**Arhgap33 (Rho GTPase-activating protein 33) in Mus musculus [Q80YF9]**

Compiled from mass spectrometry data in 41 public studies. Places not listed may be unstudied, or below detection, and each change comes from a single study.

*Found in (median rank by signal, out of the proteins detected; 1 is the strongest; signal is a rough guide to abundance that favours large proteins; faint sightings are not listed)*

  hippocampal neurons | rank 2700 of 8000 (1 study)
  primary neurons | rank 3500 of 9200 (1 study)
  cortical neurons | rank 2900 of 6000 (5 studies, 2400 to 3800)
  cortical neurons (Mus musculus with West Nile virus) | rank 2600 of 4800 (1 study)
  cerebral cortex | rank 3600 of 7000 (3 studies, 2500 to 4300)
  brain | rank 3800 of 6800 (10 studies, middle half 3400 to 4200)
  striatum | rank 4000 of 7200 (4 studies, 2700 to 5100)
  hippocampus | rank 3700 of 6000 (7 studies, 2600 to 4400)
  prefrontal cortex | rank 4000 of 6200 (3 studies, 3200 to 4000)

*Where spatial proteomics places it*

  plasma membrane | cortical neurons, primary neurons

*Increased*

  neocortex lysate of CD-1 mice; E15.5 vs E14: 1.6x (n=3)
  neocortex lysate of CD-1 mice; P0 vs E17: 1.8x (n=3)
  sorted male germ cells from mouse testis; early pachytene vs zygotene spermatocytes: 1.6x (n=3)

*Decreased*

  brain of C57BL/6J mice; 4 weeks vs 1 week of age: 1.5x (n=9)
  mouse embryonic fibroblasts and early iPSC colonies during reprogramming with Yamanaka factors; day 3 vs day 0 of reprogramming, CYLD-deficient: 2.3x (n=3)

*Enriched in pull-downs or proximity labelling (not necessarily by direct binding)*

  biotinylated proteins captured from hippocampal CA1 pyramidal neurons of mice; PSD95 intrabody-TurboID vs control TurboID, wild-type mice, 1 month: 2.9x (n=4)
  biotinylated proteins captured from hippocampal CA1 pyramidal neurons of mice; PSD95 intrabody-TurboID vs control TurboID, AppNL-G-F mice, 1 month: 2.9x (n=4)
  biotinylated proteins captured from hippocampal CA1 pyramidal neurons of mice; PSD95 intrabody-TurboID vs control TurboID, AppNL-G-F mice, 6 months: 2.9x (n=4)
  biotinylated proteins captured from hippocampal CA1 of mice; PSD95-TurboID in stratum radiatum vs control TurboID: 3.1x (n=4)
  biotinylated proteins captured from hippocampal CA1 pyramidal neurons of mice; PSD95 intrabody-TurboID vs control TurboID: 2.9x (n=4)

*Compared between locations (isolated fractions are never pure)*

  mouse neural stem cells; nucleus vs whole cell input: 1.6x lower (n=4)

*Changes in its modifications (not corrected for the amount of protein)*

  S1124 phosphorylation (Q80YF9): hippocampus of 4-week-old mice; TrkC D240A;D242A knock-in vs wild type: 1.5x higher (n=4)
  S1144 phosphorylation (Q80YF9): hippocampus of adult male C57BL/6N mice; pilocarpine-induced status epilepticus vs mock treatment, both 24 h after, diazepam given to both: 1.3x lower (n=4)
  S561 phosphorylation (Q80YF9): cultured hippocampal neurons from mouse embryos (DIV21); high KCl (56 mM, 5 min) vs low KCl (5.6 mM, 5 min): 1.7x lower (n=4)
  S995 phosphorylation (Q80YF9): hippocampus of adult male C57BL/6N mice; pilocarpine-induced status epilepticus vs mock treatment, both 24 h after, diazepam given to both: 1.4x lower (n=4)
  T582 phosphorylation (Q80YF9): cortex of 4-6 week-old mice; TrkC D240A;D242A knock-in vs wild type: 1.4x higher (n=4)